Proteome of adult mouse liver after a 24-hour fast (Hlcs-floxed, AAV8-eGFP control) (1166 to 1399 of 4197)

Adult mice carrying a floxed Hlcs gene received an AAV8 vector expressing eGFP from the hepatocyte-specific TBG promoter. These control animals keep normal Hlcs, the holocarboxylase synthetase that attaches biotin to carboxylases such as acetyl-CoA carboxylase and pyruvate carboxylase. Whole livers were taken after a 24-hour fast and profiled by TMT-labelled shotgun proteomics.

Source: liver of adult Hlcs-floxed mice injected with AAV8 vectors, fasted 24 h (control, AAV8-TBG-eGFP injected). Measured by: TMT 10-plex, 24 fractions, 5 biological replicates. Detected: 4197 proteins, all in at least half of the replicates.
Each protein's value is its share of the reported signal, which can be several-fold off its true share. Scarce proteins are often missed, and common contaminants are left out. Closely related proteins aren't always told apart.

| Rank | Gene | Accession | Name | Abundance (ppm) |
| --- | --- | --- | --- | --- |
| 1166 | Gm3776 | NP_001230021.1 | predicted gene 3776 | 180 |
| 1167 | Arfip1 | G5E8V9 | Arfaptin-1 | 180 |
| 1168 | XP_006523001.1 | XP_006523001.1 | intersectin-1 isoform X8 | 180 |
| 1169 | Ndufaf2 | Q59J78 | NADH dehydrogenase [ubiquinone] 1 alpha subcomplex assembly factor 2 | 180 |
| 1170 | Thnsl2 | Q80W22 | Threonine synthase-like 2 | 180 |
| 1171 | XP_006529303.1 | XP_006529303.1 | septin-2 isoform X1 | 180 |
| 1172 | Mocos | Q14CH1 | Molybdenum cofactor sulfurase | 180 |
| 1173 | Elavl1 | P70372 | ELAV-like protein 1 | 180 |
| 1174 | Pmpcb | Q9CXT8 | Mitochondrial-processing peptidase subunit beta | 180 |
| 1175 | Macrod1 | Q922B1 | ADP-ribose glycohydrolase MACROD1 | 180 |
| 1176 | Uba2 | Q9Z1F9 | SUMO-activating enzyme subunit 2 | 180 |
| 1177 | Aprt | P08030 | Adenine phosphoribosyltransferase | 180 |
| 1178 | Cops5 | O35864 | COP9 signalosome complex subunit 5 | 180 |
| 1179 | XP_036020285.1 | XP_036020285.1 | dnaJ homolog subfamily C member 8 isoform X1 | 180 |
| 1180 | Clta | NP_001073853.1 | clathrin light chain A isoform a | 180 |
| 1181 | Mgst1 | NP_001334418.1 | microsomal glutathione S-transferase 1 isoform 2 | 180 |
| 1182 | XP_036018670.1 | XP_036018670.1 | translation machinery-associated protein 7-like | 180 |
| 1183 | Hebp1 | Q9R257 | Heme-binding protein 1 | 180 |
| 1184 | Cd1d2 | P11610 | Antigen-presenting glycoprotein CD1d2 | 180 |
| 1185 | G6pc1 | XP_030101536.1 | proteasome activator complex subunit 3 isoform X1 | 180 |
| 1186 | Asgr2 | P24721 | Asialoglycoprotein receptor 2 | 180 |
| 1187 | H1-2 | P15864 | Histone H1.2 | 180 |
| 1188 | Larp1 | Q6ZQ58 | La-related protein 1 | 180 |
| 1189 | Itga1 | Q3V3R4 | Integrin alpha-1 | 180 |
| 1190 | Dbnl | Q62418 | Drebrin-like protein | 180 |
| 1191 | Asah1 | Q9WV54 | Acid ceramidase | 180 |
| 1192 | Psmd11 | Q8BG32 | 26S proteasome non-ATPase regulatory subunit 11 | 180 |
| 1193 | Eif4g2 | Q62448 | Eukaryotic translation initiation factor 4 gamma 2 | 180 |
| 1194 | Hbb-b1 | P02088 | Hemoglobin subunit beta-1 | 170 |
| 1195 | Tmed10 | Q9D1D4 | Transmembrane emp24 domain-containing protein 10 | 170 |
| 1196 | XP_006522717.2 | XP_006522717.2 | dynamin-like 120 kDa protein, mitochondrial isoform X1 | 170 |
| 1197 | Pdcd5 | P56812 | Programmed cell death protein 5 | 170 |
| 1198 | Srrt | Q99MR6 | Serrate RNA effector molecule homolog | 170 |
| 1199 | Auh | Q9JLZ3 | Methylglutaconyl-CoA hydratase, mitochondrial | 170 |
| 1200 | Idh3g | P70404 | Isocitrate dehydrogenase [NAD] subunit gamma 1, mitochondrial | 170 |
| 1201 | Ptpn6 | P29351 | Tyrosine-protein phosphatase non-receptor type 6 | 170 |
| 1202 | Snx6 | Q6P8X1 | Sorting nexin-6 | 170 |
| 1203 | Upb1 | Q8VC97 | Beta-ureidopropionase | 170 |
| 1204 | Igf2r | Q07113 | Cation-independent mannose-6-phosphate receptor | 170 |
| 1205 | Ywhab | Q9CQV8 | 14-3-3 protein beta/alpha | 170 |
| 1206 | Gns | Q8BFR4 | N-acetylglucosamine-6-sulfatase | 170 |
| 1207 | Cox7c | P17665 | Cytochrome c oxidase subunit 7C, mitochondrial | 170 |
| 1208 | Creld1 | Q91XD7 | Protein disulfide isomerase Creld1 | 170 |
| 1209 | B2m | P01887 | Beta-2-microglobulin | 170 |
| 1210 | Cutc | Q9D8X1 | Copper homeostasis protein cutC homolog | 170 |
| 1211 | Tpp1 | O89023 | Tripeptidyl-peptidase 1 | 170 |
| 1212 | Dcaf8 | Q8N7N5 | DDB1- and CUL4-associated factor 8 | 170 |
| 1213 | Drg2 | Q9QXB9 | Developmentally-regulated GTP-binding protein 2 | 170 |
| 1214 | Psmb6 | Q60692 | Proteasome subunit beta type-6 | 170 |
| 1215 | Sra1 | Q80VJ2 | Steroid receptor RNA activator 1 | 170 |
| 1216 | Abcb4 | P21440 | Phosphatidylcholine translocator ABCB4 | 170 |
| 1217 | Lypla1 | P97823 | Acyl-protein thioesterase 1 | 170 |
| 1218 | Them4 | Q3UUI3 | Acyl-coenzyme A thioesterase THEM4 | 170 |
| 1219 | Ndufb11 | O09111 | NADH dehydrogenase [ubiquinone] 1 beta subcomplex subunit 11, mitochondrial | 170 |
| 1220 | Fkbp8 | O35465 | Peptidyl-prolyl cis-trans isomerase FKBP8 | 170 |
| 1221 | Ufd1 | P70362 | Ubiquitin recognition factor in ER-associated degradation protein 1 | 170 |
| 1222 | Srm | Q64674 | Spermidine synthase | 170 |
| 1223 | Mapk1 | P63085 | Mitogen-activated protein kinase 1 | 170 |
| 1224 | Grb2 | Q60631 | Growth factor receptor-bound protein 2 | 170 |
| 1225 | Poldip2 | Q91VA6 | Polymerase delta-interacting protein 2 | 170 |
| 1226 | Pafah2 | NP_001272801.1 | platelet-activating factor acetylhydrolase 2, cytoplasmic isoform a | 170 |
| 1227 | Dpp7 | Q9ET22 | Dipeptidyl peptidase 2 | 170 |
| 1228 | Crk | Q64010 | Adapter molecule crk | 170 |
| 1229 | Cltb | Q6IRU5 | Clathrin light chain B | 170 |
| 1230 | XP_006522410.1 | XP_006522410.1 | calcium-regulated heat stable protein 1 isoform X2 | 170 |
| 1231 | Nono | Q99K48 | Non-POU domain-containing octamer-binding protein | 170 |
| 1232 | Pgls | Q9CQ60 | 6-phosphogluconolactonase | 170 |
| 1233 | Sec23ip | NP_001025153.2 | SEC23-interacting protein | 170 |
| 1234 | C7 | D3YXF5 | Complement component C7 | 170 |
| 1235 | Prxl2a | Q9CYH2 | Peroxiredoxin-like 2A | 160 |
| 1236 | Adhfe1 | Q8R0N6 | Hydroxyacid-oxoacid transhydrogenase, mitochondrial | 160 |
| 1237 | Ctsa | XP_030104427.1 | lysosomal protective protein isoform X1 | 160 |
| 1238 | Myl6 | NP_001304146.1 | myosin light polypeptide 6 isoform a | 160 |
| 1239 | Zc3h15 | Q3TIV5 | Zinc finger CCCH domain-containing protein 15 | 160 |
| 1240 | NP_001343997.1 | NP_001343997.1 | AP-2 complex subunit alpha-2 isoform 1 | 160 |
| 1241 | Crip2 | Q9DCT8 | Cysteine-rich protein 2 | 160 |
| 1242 | Apool | Q78IK4 | MICOS complex subunit Mic27 | 160 |
| 1243 | Hpgd | Q8VCC1 | 15-hydroxyprostaglandin dehydrogenase [NAD(+)] | 160 |
| 1244 | Rps26 | P62855 | Small ribosomal subunit protein eS26 | 160 |
| 1245 | Tagln | P37804 | Transgelin | 160 |
| 1246 | Mtch2 | Q791V5 | Mitochondrial carrier homolog 2 | 160 |
| 1247 | Serpina1b | P22599 | Alpha-1-antitrypsin 1-2 | 160 |
| 1248 | Uqcr10 | Q8R1I1 | Cytochrome b-c1 complex subunit 9 | 160 |
| 1249 | Naxe | Q8K4Z3 | NAD(P)H-hydrate epimerase | 160 |
| 1250 | Impdh2 | NP_001365850.1 | inosine-5'-monophosphate dehydrogenase 2 isoform 1 | 160 |
| 1251 | Nans | Q99J77 | N-acetylneuraminate-9-phosphate synthase | 160 |
| 1252 | Atxn10 | P28658 | Ataxin-10 | 160 |
| 1253 | Cryzl1 | Q921W4 | Quinone oxidoreductase-like protein 1 | 160 |
| 1254 | Hnrnpl | XP_006539619.1 | heterogeneous nuclear ribonucleoprotein L isoform X1 | 160 |
| 1255 | Igtp | Q9DCE9 | Immunity-related GTPase family M protein 3 | 160 |
| 1256 | XP_006515040.1 | XP_006515040.1 | phosphatidate phosphatase LPIN1 isoform X4 | 160 |
| 1257 | Nudt9 | Q8BVU5 | ADP-ribose pyrophosphatase, mitochondrial | 160 |
| 1258 | Mrps35 | Q8BJZ4 | Small ribosomal subunit protein mS35 | 160 |
| 1259 | Dnajb4 | Q9D832 | DnaJ homolog subfamily B member 4 | 160 |
| 1260 | XP_017169969.1 | XP_017169969.1 | secernin-2 isoform X1 | 160 |
| 1261 | Nqo1 | Q64669 | NAD(P)H dehydrogenase [quinone] 1 | 160 |
| 1262 | Dnm2 | XP_006510036.1 | dynamin-2 isoform X2 | 160 |
| 1263 | Thbs1 | NP_035710.2 | thrombospondin-1 isoform 1 precursor | 160 |
| 1264 | Creld2 | Q9CYA0 | Protein disulfide isomerase Creld2 | 160 |
| 1265 | Psmb3 | Q9R1P1 | Proteasome subunit beta type-3 | 160 |
| 1266 | Flii | Q9JJ28 | Protein flightless-1 homolog | 160 |
| 1267 | Ckb | Q04447 | Creatine kinase B-type | 160 |
| 1268 | Nfs1 | Q9Z1J3 | Cysteine desulfurase | 160 |
| 1269 | Psip1 | Q99JF8 | PC4 and SFRS1-interacting protein | 160 |
| 1270 | Manba | Q8K2I4 | Beta-mannosidase | 160 |
| 1271 | Slc4a1 | P04919 | Band 3 anion transport protein | 160 |
| 1272 | Lonp2 | Q9DBN5 | Lon protease homolog 2, peroxisomal | 160 |
| 1273 | Slc2a2 | P14246 | Solute carrier family 2, facilitated glucose transporter member 2 | 160 |
| 1274 | Dnaja1 | P63037 | DnaJ homolog subfamily A member 1 | 160 |
| 1275 | Pin1 | Q9QUR7 | Peptidyl-prolyl cis-trans isomerase NIMA-interacting 1 | 160 |
| 1276 | Lpp | Q8BFW7 | Lipoma-preferred partner homolog | 160 |
| 1277 | Nedd4 | P46935 | E3 ubiquitin-protein ligase NEDD4 | 160 |
| 1278 | Flad1 | Q8R123 | FAD synthase | 160 |
| 1279 | NP_001343550.1 | NP_001343550.1 | squamous cell carcinoma antigen recognized by T-cells 3 isoform 1 | 160 |
| 1280 | Actc1 | P68033 | Actin, alpha cardiac muscle 1 | 160 |
| 1281 | Casp3 | P70677 | Caspase-3 | 160 |
| 1282 | Arf4 | P61750 | ADP-ribosylation factor 4 | 160 |
| 1283 | Ubap2l | Q80X50 | Ubiquitin-associated protein 2-like | 160 |
| 1284 | Cert1 | Q9EQG9 | Ceramide transfer protein | 160 |
| 1285 | Sephs1 | Q8BH69 | Selenide, water dikinase 1 | 160 |
| 1286 | XP_036016106.1 | XP_036016106.1 | probable 2-oxoglutarate dehydrogenase E1 component DHKTD1, mitochondrial isoform X1 | 160 |
| 1287 | Pgm3 | Q9CYR6 | Phosphoacetylglucosamine mutase | 160 |
| 1288 | Cope | O89079 | Coatomer subunit epsilon | 160 |
| 1289 | Klkb1 | P26262 | Plasma kallikrein | 160 |
| 1290 | XP_006496833.1 | XP_006496833.1 | protein PRRC2C isoform X6 | 160 |
| 1291 | Sel1l | Q9Z2G6 | Protein sel-1 homolog 1 | 160 |
| 1292 | Ppp5c | Q60676 | Serine/threonine-protein phosphatase 5 | 150 |
| 1293 | Hspb1 | P14602 | Heat shock protein beta-1 | 150 |
| 1294 | Selenop | P70274 | Selenoprotein P | 150 |
| 1295 | Pam16 | Q9CQV1 | Mitochondrial import inner membrane translocase subunit TIM16 | 150 |
| 1296 | Dera | Q91YP3 | Deoxyribose-phosphate aldolase | 150 |
| 1297 | Ctsf | Q9R013 | Cathepsin F | 150 |
| 1298 | Ccs | Q9WU84 | Copper chaperone for superoxide dismutase | 150 |
| 1299 | Hnrnpul2 | Q00PI9 | Heterogeneous nuclear ribonucleoprotein U-like protein 2 | 150 |
| 1300 | Ido2 | Q8R0V5 | Indoleamine 2,3-dioxygenase 2 | 150 |
| 1301 | Lima1 | Q9ERG0 | LIM domain and actin-binding protein 1 | 150 |
| 1302 | Rpl37a | P61514 | Large ribosomal subunit protein eL43 | 150 |
| 1303 | Pabpn1 | Q8CCS6 | Polyadenylate-binding protein 2 | 150 |
| 1304 | Cttn | Q60598 | Src substrate cortactin | 150 |
| 1305 | H1-5 | P43276 | Histone H1.5 | 150 |
| 1306 | Atp6v0d1 | P51863 | V-type proton ATPase subunit d 1 | 150 |
| 1307 | Gstm3 | P19639 | Glutathione S-transferase Mu 3 | 150 |
| 1308 | Gch1 | Q05915 | GTP cyclohydrolase 1 | 150 |
| 1309 | Gnpda1 | O88958 | Glucosamine-6-phosphate deaminase 1 | 150 |
| 1310 | Mpo | P11247 | Myeloperoxidase | 150 |
| 1311 | Osbp | Q3B7Z2 | Oxysterol-binding protein 1 | 150 |
| 1312 | Ddx39b | Q9Z1N5 | Spliceosome RNA helicase Ddx39b | 150 |
| 1313 | Srsf3 | P84104 | Serine/arginine-rich splicing factor 3 | 150 |
| 1314 | XP_006530265.1 | XP_006530265.1 | paxillin isoform X1 | 150 |
| 1315 | Ndufa13 | Q9ERS2 | NADH dehydrogenase [ubiquinone] 1 alpha subcomplex subunit 13 | 150 |
| 1316 | Ccdc124 | Q9D8X2 | Coiled-coil domain-containing protein 124 | 150 |
| 1317 | Txn2 | P97493 | Thioredoxin, mitochondrial | 150 |
| 1318 | Vtn | P29788 | Vitronectin | 150 |
| 1319 | Ctnnb1 | Q02248 | Catenin beta-1 | 150 |
| 1320 | Mrps22 | Q9CXW2 | Small ribosomal subunit protein mS22 | 150 |
| 1321 | Hmbs | P22907 | Porphobilinogen deaminase | 150 |
| 1322 | Ddx46 | Q569Z5 | Probable ATP-dependent RNA helicase DDX46 | 150 |
| 1323 | Arpc1b | Q9WV32 | Actin-related protein 2/3 complex subunit 1B | 150 |
| 1324 | Eefsec | Q9JHW4 | Selenocysteine-specific elongation factor | 150 |
| 1325 | Tubb4b | P68372 | Tubulin beta-4B chain | 150 |
| 1326 | Cab39 | XP_036011551.1 | calcium-binding protein 39 isoform X1 | 150 |
| 1327 | Coq6 | Q8R1S0 | Ubiquinone biosynthesis monooxygenase COQ6, mitochondrial | 150 |
| 1328 | Srsf1 | Q6PDM2 | Serine/arginine-rich splicing factor 1 | 150 |
| 1329 | Nup98 | XP_006507958.1 | nuclear pore complex protein Nup98-Nup96 isoform X1 | 150 |
| 1330 | Ssbp1 | NP_001351507.1 | single-stranded DNA-binding protein, mitochondrial isoform 1 | 150 |
| 1331 | Denr | Q9CQJ6 | Density-regulated protein | 150 |
| 1332 | Tsfm | Q9CZR8 | Elongation factor Ts, mitochondrial | 150 |
| 1333 | Cnpy3 | Q9DAU1 | Protein canopy homolog 3 | 150 |
| 1334 | Dnajb1 | Q9QYJ3 | DnaJ homolog subfamily B member 1 | 150 |
| 1335 | Eif3f | Q9DCH4 | Eukaryotic translation initiation factor 3 subunit F | 150 |
| 1336 | NP_001346218.1 | NP_001346218.1 | GRIP1-associated protein 1 isoform 3 | 150 |
| 1337 | Enpp1 | P06802 | Ectonucleotide pyrophosphatase/phosphodiesterase family member 1 | 150 |
| 1338 | Spart | Q8R1X6 | Spartin | 150 |
| 1339 | Itga5 | P11688 | Integrin alpha-5 | 150 |
| 1340 | XP_011240798.1 | XP_011240798.1 | RING finger protein 214 isoform X1 | 150 |
| 1341 | Habp4 | Q9JKS5 | Intracellular hyaluronan-binding protein 4 | 150 |
| 1342 | Urah | NP_001334534.1 | 5-hydroxyisourate hydrolase isoform 1 | 150 |
| 1343 | Pcyt1a | P49586 | Choline-phosphate cytidylyltransferase A | 150 |
| 1344 | Endog | O08600 | Endonuclease G, mitochondrial | 140 |
| 1345 | Lars1 | Q8BMJ2 | Leucine--tRNA ligase, cytoplasmic | 140 |
| 1346 | Irgm1 | Q60766 | Immunity-related GTPase family M protein 1 | 140 |
| 1347 | Znf622 | Q91VY9 | Cytoplasmic 60S subunit biogenesis factor ZNF622 | 140 |
| 1348 | Rab5a | Q9CQD1 | Ras-related protein Rab-5A | 140 |
| 1349 | Ehd3 | Q9QXY6 | EH domain-containing protein 3 | 140 |
| 1350 | Sh3bgrl | Q9JJU8 | Adapter Sh3bgrl | 140 |
| 1351 | Tmod3 | Q9JHJ0 | Tropomodulin-3 | 140 |
| 1352 | XP_006501056.1 | XP_006501056.1 | eukaryotic translation initiation factor 4E isoform X1 | 140 |
| 1353 | Slc25a10 | Q9QZD8 | Mitochondrial dicarboxylate carrier | 140 |
| 1354 | M6pr | P24668 | Cation-dependent mannose-6-phosphate receptor | 140 |
| 1355 | XP_006503082.1 | XP_006503082.1 | CAAX prenyl protease 1 homolog isoform X1 | 140 |
| 1356 | Shpk | Q9D5J6 | Sedoheptulokinase | 140 |
| 1357 | Cpne1 | Q8C166 | Copine-1 | 140 |
| 1358 | Acot8 | P58137 | Acyl-coenzyme A thioesterase 8 | 140 |
| 1359 | Atox1 | O08997 | Copper transport protein ATOX1 | 140 |
| 1360 | Gdi1 | P50396 | Rab GDP dissociation inhibitor alpha | 140 |
| 1361 | Hexa | P29416 | Beta-hexosaminidase subunit alpha | 140 |
| 1362 | Ggct | Q9D7X8 | Gamma-glutamylcyclotransferase | 140 |
| 1363 | Pdk2 | Q9JK42 | [Pyruvate dehydrogenase (acetyl-transferring)] kinase isozyme 2, mitochondrial | 140 |
| 1364 | Sgpl1 | Q8R0X7 | Sphingosine-1-phosphate lyase 1 | 140 |
| 1365 | Sec61b | Q9CQS8 | Protein transport protein Sec61 subunit beta | 140 |
| 1366 | Cyp2c70 | Q91W64 | Cytochrome P450 2C70 | 140 |
| 1367 | Pfdn6 | Q03958 | Prefoldin subunit 6 | 140 |
| 1368 | Ube3a | O08759 | Ubiquitin-protein ligase E3A | 140 |
| 1369 | Nrd1 | NP_001334098.1 | nardilysin isoform 1 | 140 |
| 1370 | Rab9 | XP_036017941.1 | ras-related protein Rab-9A isoform X1 | 140 |
| 1371 | Nasp | XP_030109516.1 | nuclear autoantigenic sperm protein isoform X1 | 140 |
| 1372 | Mtap | Q9CQ65 | S-methyl-5'-thioadenosine phosphorylase | 140 |
| 1373 | Sbds | P70122 | Ribosome maturation protein SBDS | 140 |
| 1374 | XP_006525218.1 | XP_006525218.1 | echinoderm microtubule-associated protein-like 4 isoform X1 | 140 |
| 1375 | S100a1 | P56565 | Protein S100-A1 | 140 |
| 1376 | Snrpd2 | P62317 | Small nuclear ribonucleoprotein Sm D2 | 140 |
| 1377 | Cyp4a12a | Q91WL5 | Cytochrome P450 4A12A | 140 |
| 1378 | Asrgl1 | Q8C0M9 | Isoaspartyl peptidase/L-asparaginase | 140 |
| 1379 | Ngly1 | Q9JI78 | Peptide-N(4)-(N-acetyl-beta-glucosaminyl)asparagine amidase | 140 |
| 1380 | Naa15 | NP_444319.3 | N-alpha-acetyltransferase 15, NatA auxiliary subunit | 140 |
| 1381 | Pgm2 | Q7TSV4 | Phosphopentomutase | 140 |
| 1382 | Cops4 | O88544 | COP9 signalosome complex subunit 4 | 140 |
| 1383 | Rbbp4 | Q60972 | Histone-binding protein RBBP4 | 140 |
| 1384 | Gnpnat1 | Q9JK38 | Glucosamine 6-phosphate N-acetyltransferase | 140 |
| 1385 | Lum | P51885 | Lumican | 140 |
| 1386 | Casp6 | O08738 | Caspase-6 | 140 |
| 1387 | Tmed2 | Q9R0Q3 | Transmembrane emp24 domain-containing protein 2 | 140 |
| 1388 | NP_001344682.1 | NP_001344682.1 | atlastin-2 isoform 5 | 140 |
| 1389 | Nsdhl | Q9R1J0 | Sterol-4-alpha-carboxylate 3-dehydrogenase, decarboxylating | 140 |
| 1390 | Hdhd5 | Q91WM2 | Haloacid dehalogenase-like hydrolase domain-containing 5 | 140 |
| 1391 | Ruvbl2 | Q9WTM5 | RuvB-like 2 | 140 |
| 1392 | Reep5 | NP_031900.3 | receptor expression-enhancing protein 5 | 140 |
| 1393 | Cyp51a1 | Q8K0C4 | Lanosterol 14-alpha demethylase | 140 |
| 1394 | Cox5a | P12787 | Cytochrome c oxidase subunit 5A, mitochondrial | 140 |
| 1395 | Ykt6 | Q9CQW1 | Synaptobrevin homolog YKT6 | 140 |
| 1396 | XP_006505344.1 | XP_006505344.1 | chromodomain-helicase-DNA-binding protein 4 isoform X1 | 140 |
| 1397 | Tmed4 | Q8R1V4 | Transmembrane emp24 domain-containing protein 4 | 140 |
| 1398 | Larp4 | Q8BWW4 | La-related protein 4 | 140 |
| 1399 | Dcun1d1 | Q9QZ73 | DCN1-like protein 1 | 140 |